## B4E0L0, Polymerase delta-interacting protein 3, Homo sapiens

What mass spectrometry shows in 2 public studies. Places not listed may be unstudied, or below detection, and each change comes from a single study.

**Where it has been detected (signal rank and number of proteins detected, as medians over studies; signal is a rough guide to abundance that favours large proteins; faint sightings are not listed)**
coronary artery smooth muscle cells — #2600 of 4000 (1 study)
gingival fibroblasts (Homo sapiens with Human alphaherpesvirus 1) — #3200 of 5200 (1 study)

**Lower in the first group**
HSV-1 infection 36 h vs 0 h — human gingival fibroblasts cultured in vitro — 1.9-fold (n=3)
HSV-1 infection 48 h vs 0 h — human gingival fibroblasts cultured in vitro — 1.7-fold (n=3)